ZNF433 – Zinc finger protein 433 in Homo sapiens [Q8N7K0]

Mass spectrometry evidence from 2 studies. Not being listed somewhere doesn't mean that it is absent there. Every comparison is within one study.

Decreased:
human hTERT-RPE-1 cells synchronised with palbociclib; 15 h (M/early G1) vs 0 h after release from palbociclib arrest: 1.5× (n=2)
human MDA-MB-231 breast cancer cells; palbociclib (7 days) vs DMSO, in serum-containing medium: 1.8× (n=2)
human MDA-MB-231 breast cancer cells; palbociclib (7 days) vs DMSO, serum-free medium for the last 24 h: 1.6× (n=3)